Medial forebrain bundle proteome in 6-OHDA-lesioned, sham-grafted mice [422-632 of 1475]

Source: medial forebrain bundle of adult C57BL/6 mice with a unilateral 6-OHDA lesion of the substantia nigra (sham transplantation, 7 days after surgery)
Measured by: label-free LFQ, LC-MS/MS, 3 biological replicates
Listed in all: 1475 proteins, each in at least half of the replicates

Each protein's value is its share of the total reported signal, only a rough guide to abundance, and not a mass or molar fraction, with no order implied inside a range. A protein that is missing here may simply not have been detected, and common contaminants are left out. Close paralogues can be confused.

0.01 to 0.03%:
Aars1 – Alanine--tRNA ligase, cytoplasmic
Acaa2 – 3-ketoacyl-CoA thiolase, mitochondrial
Acadl – Long-chain specific acyl-CoA dehydrogenase, mitochondrial
Acly – ATP-citrate synthase
Acsbg1 – Long-chain-fatty-acid--CoA ligase ACSBG1
Actr1b – Beta-centractin
Adh5 – Alcohol dehydrogenase class-3
Akr1b1 – Aldo-keto reductase family 1 member B1
Alcam – CD166 antigen
Aldh7a1 – Alpha-aminoadipic semialdehyde dehydrogenase
Ap2s1 – AP-2 complex subunit sigma
Aqp4 – Aquaporin-4
Arpc1a – Actin-related protein 2/3 complex subunit 1A
Arpc2 – Actin-related protein 2/3 complex subunit 2
Arpc4 – Actin-related protein 2/3 complex subunit 4
Ass1 – Argininosuccinate synthase
Atp1b3 – Sodium/potassium-transporting ATPase subunit beta-3
Atp5mk – ATP synthase F(0) complex subunit k, mitochondrial
Atp5pf – ATP synthase peripheral stalk subunit F6, mitochondrial
Atp6v0c – V-type proton ATPase 16 kDa proteolipid subunit c
Atp6v1f – V-type proton ATPase subunit F
Atp8a1 – Phospholipid-transporting ATPase IA
Bcas1 – Breast carcinoma-amplified sequence 1 homolog
Bcat1 – Branched-chain-amino-acid aminotransferase, cytosolic
Bdh1 – D-beta-hydroxybutyrate dehydrogenase, mitochondrial
Bpnt1 – 3'(2'),5'-bisphosphate nucleotidase 1
Bsn – Protein bassoon
C1qbp – Complement component 1 Q subcomponent-binding protein, mitochondrial
Cacna2d1 – Voltage-dependent calcium channel subunit alpha-2/delta-1
Cadm1 – Cell adhesion molecule 1
Cadm2 – Cell adhesion molecule 2
Cadm4 – Cell adhesion molecule 4
Calb1 – Calbindin
Camk2d – Calcium/calmodulin-dependent protein kinase type II subunit delta
Capzb – F-actin-capping protein subunit beta
Cbr3 – Carbonyl reductase [NADPH] 3
Cd47 – Leukocyte surface antigen CD47
Cd82 – CD82 antigen
Cd9 – CD9 antigen
Cds2 – Phosphatidate cytidylyltransferase 2
Cfl2 – Cofilin-2
Chchd3 – MICOS complex subunit Mic19
Cltb – Clathrin light chain B
Cmpk1 – UMP-CMP kinase
Cndp2 – Cytosolic non-specific dipeptidase
Cnrip1 – CB1 cannabinoid receptor-interacting protein 1
Coro1a – Coronin-1A
Cox5b – Cytochrome c oxidase subunit 5B, mitochondrial
Cplx2 – Complexin-2
Ctnna2 – Catenin alpha-2
Ctnnb1 – Catenin beta-1
Ctsd – Cathepsin D
Cyfip2 – Cytoplasmic FMR1-interacting protein 2
Dbn1 – Drebrin
Dctn1 – Dynactin subunit 1
Ddx39b – Spliceosome RNA helicase Ddx39b
Dlg4 – Disks large homolog 4
Dnajc5 – DnaJ homolog subfamily C member 5
Dnajc6 – Auxilin
Dpysl4 – Dihydropyrimidinase-related protein 4
Dync1li1 – Cytoplasmic dynein 1 light intermediate chain 1
Dynll1 – Dynein light chain 1, cytoplasmic
Echs1 – Enoyl-CoA hydratase, mitochondrial
Eef1b – Elongation factor 1-beta
Ehd3 – EH domain-containing protein 3
Eif5a – Eukaryotic translation initiation factor 5A-1
Elob – Elongin-B
Endod1 – Endonuclease domain-containing 1 protein
Epb41l1 – Band 4.1-like protein 1
Epb41l2 – Band 4.1-like protein 2
Esd – S-formylglutathione hydrolase
Etfb – Electron transfer flavoprotein subunit beta
Fabp3 – Fatty acid-binding protein, heart
Fbxo2 – F-box only protein 2
Flot2 – Flotillin-2
Gad1 – Glutamate decarboxylase 1
Glod4 – Glyoxalase domain-containing protein 4
Gltp – Glycolipid transfer protein
Gmfb – Glia maturation factor beta
Gmpr – GMP reductase 1
Gnai1 – Guanine nucleotide-binding protein G(i) subunit alpha-1
Gnaz – Guanine nucleotide-binding protein G(z) subunit alpha
Gnb5 – Guanine nucleotide-binding protein subunit beta-5
Gng4 – Guanine nucleotide-binding protein G(I)/G(S)/G(O) subunit gamma-4
H3-3a/H3-5/H3c2/… – Histone H3.3
Hadhb – Trifunctional enzyme subunit beta, mitochondrial
Hars1 – Histidine--tRNA ligase, cytoplasmic
Hepacam – Hepatic and glial cell adhesion molecule
Hnrnpd – Heterogeneous nuclear ribonucleoprotein D0
Hnrnph1 – Heterogeneous nuclear ribonucleoprotein H
Hnrnpl – Heterogeneous nuclear ribonucleoprotein L
Hpcal1 – Hippocalcin-like protein 1
Hpcal4 – Hippocalcin-like protein 4
Hras – GTPase HRas
Hsd17b10 – 3-hydroxyacyl-CoA dehydrogenase type-2
Idh1 – Isocitrate dehydrogenase [NADP] cytoplasmic
Idh2 – Isocitrate dehydrogenase [NADP], mitochondrial
Impa1 – Inositol monophosphatase 1
Impact – Protein IMPACT
Ivd – Isovaleryl-CoA dehydrogenase, mitochondrial
Kcnab2 – Voltage-gated potassium channel subunit beta-2
Kpnb1 – Importin subunit beta-1
L1cam – Neural cell adhesion molecule L1
Lancl1 – Glutathione S-transferase LANCL1
Lancl2 – LanC-like protein 2
Lap3 – Cytosol aminopeptidase
Lasp1 – LIM and SH3 domain protein 1
Letm1 – Mitochondrial proton/calcium exchanger protein
Lgi1 – Leucine-rich glioma-inactivated protein 1
Ly6h – Lymphocyte antigen 6H
Maoa – Amine oxidase [flavin-containing] A
Maob – Amine oxidase [flavin-containing] B
Map1lc3a – Microtubule-associated protein 1 light chain 3 alpha
Mapre3 – Microtubule-associated protein RP/EB family member 3
Matr3 – Matrin-3
Mgst3 – Glutathione S-transferase 3, mitochondrial
Myl12b/Myl9 – Myosin regulatory light chain 12B
Naca – Nascent polypeptide-associated complex subunit alpha, muscle-specific form
Nap1l1 – Nucleosome assembly protein 1-like 1
Nars1 – Asparagine--tRNA ligase, cytoplasmic
Naxe – NAD(P)H-hydrate epimerase
Ncald – Neurocalcin-delta
Nckap1 – Nck-associated protein 1
Ndrg1 – Protein NDRG1
Ndufa11 – NADH dehydrogenase [ubiquinone] 1 alpha subcomplex subunit 11
Ndufa12 – NADH dehydrogenase [ubiquinone] 1 alpha subcomplex subunit 12
Ndufa13 – NADH dehydrogenase [ubiquinone] 1 alpha subcomplex subunit 13
Ndufab1 – Acyl carrier protein, mitochondrial
Ndufb5 – NADH dehydrogenase [ubiquinone] 1 beta subcomplex subunit 5, mitochondrial
Ndufb7 – NADH dehydrogenase [ubiquinone] 1 beta subcomplex subunit 7
Ndufb9 – NADH dehydrogenase [ubiquinone] 1 beta subcomplex subunit 9
Ndufs4 – NADH dehydrogenase [ubiquinone] iron-sulfur protein 4, mitochondrial
Ndufs5 – NADH dehydrogenase [ubiquinone] iron-sulfur protein 5
Ndufs7 – NADH dehydrogenase [ubiquinone] iron-sulfur protein 7, mitochondrial
Ndufs8 – NADH dehydrogenase [ubiquinone] iron-sulfur protein 8, mitochondrial
Necap1 – Adaptin ear-binding coat-associated protein 1
Negr1 – Neuronal growth regulator 1
Nipsnap1 – Protein NipSnap homolog 1
Nipsnap2 – Protein NipSnap homolog 2
Nme2 – Nucleoside diphosphate kinase B
Nptn – Neuroplastin
Nrcam – Neuronal cell adhesion molecule
Nsfl1c – NSFL1 cofactor p47
Oxr1 – Oxidation resistance protein 1
P4hb – Protein disulfide-isomerase
Pafah1b2 – Platelet-activating factor acetylhydrolase IB subunit alpha2
Pak1 – Serine/threonine-protein kinase PAK 1
Palm – Paralemmin-1
Pcmt1 – Protein-L-isoaspartate(D-aspartate) O-methyltransferase
Pcp4 – Calmodulin regulator protein PCP4
Pde1b – Dual specificity calcium/calmodulin-dependent 3',5'-cyclic nucleotide phosphodiesterase 1B
Pde2a – cGMP-dependent 3',5'-cyclic phosphodiesterase
Pdxp – Chronophin
Pgd – 6-phosphogluconate dehydrogenase, decarboxylating
Pgm2l1 – Glucose 1,6-bisphosphate synthase
Pgp – Glycerol-3-phosphate phosphatase
Phf24 – PHD finger protein 24
Phyhipl – Phytanoyl-CoA hydroxylase-interacting protein-like
Ppa1 – Inorganic pyrophosphatase
Ppp1r1b – Protein phosphatase 1 regulatory subunit 1B
Ppp1r7 – Protein phosphatase 1 regulatory subunit 7
Ppp2r2a – Serine/threonine-protein phosphatase 2A 55 kDa regulatory subunit B alpha isoform
Prepl – Prolyl endopeptidase-like
Prkar2a – cAMP-dependent protein kinase type II-alpha regulatory subunit
Prkcb – Protein kinase C beta type
Prnp – Major prion protein
Prrt2 – Proline-rich transmembrane protein 2
Psat1 – Phosphoserine aminotransferase
Psma5 – Proteasome subunit alpha type-5
Psma6 – Proteasome subunit alpha type-6
Psma7/Psma8 – Proteasome subunit alpha type-7
Ptpa – Serine/threonine-protein phosphatase 2A activator
Pvalb – Parvalbumin alpha
Rab10 – Ras-related protein Rab-10
Rack1 – Small ribosomal subunit protein RACK1
Rala – Ras-related protein Ral-A
Rhob – Rho-related GTP-binding protein RhoB
Rida – 2-iminobutanoate/2-iminopropanoate deaminase
Rph3a – Rabphilin-3A
Rpl12 – Large ribosomal subunit protein uL11
Rplp0 – Large ribosomal subunit protein uL10
Rplp1 – Large ribosomal subunit protein P1
Rpsa – Small ribosomal subunit protein uS2
Rufy3 – Protein RUFY3
Samm50 – Sorting and assembly machinery component 50 homolog
Sars1 – Serine--tRNA ligase, cytoplasmic
Scamp5 – Secretory carrier-associated membrane protein 5
Sfxn1 – Sideroflexin-1
Sgip1 – SH3-containing GRB2-like protein 3-interacting protein 1
Sh3glb2 – Endophilin-B2
Sirpa – Tyrosine-protein phosphatase non-receptor type substrate 1
Slc17a6 – Vesicular glutamate transporter 2
Slc1a4 – Neutral amino acid transporter A
Slc2a3 – Solute carrier family 2, facilitated glucose transporter member 3
Slc32a1 – Vesicular inhibitory amino acid transporter
Snap47 – Synaptosomal-associated protein 47
Spr – Sepiapterin reductase
St13 – Hsc70-interacting protein
Sv2b – Synaptic vesicle glycoprotein 2B
Syngr3 – Synaptogyrin-3
Taldo1 – Transaldolase
Tcp1 – T-complex protein 1 subunit alpha
Tf – Serotransferrin
Timm9 – Mitochondrial import inner membrane translocase subunit Tim9
Tln2 – Talin-2
Tmod2 – Tropomodulin-2
Tom1l2 – TOM1-like protein 2
Vamp1 – Vesicle-associated membrane protein 1
Vcan – Versican core protein
Wars1 – Tryptophan--tRNA ligase, cytoplasmic
Wdr7 – WD repeat-containing protein 7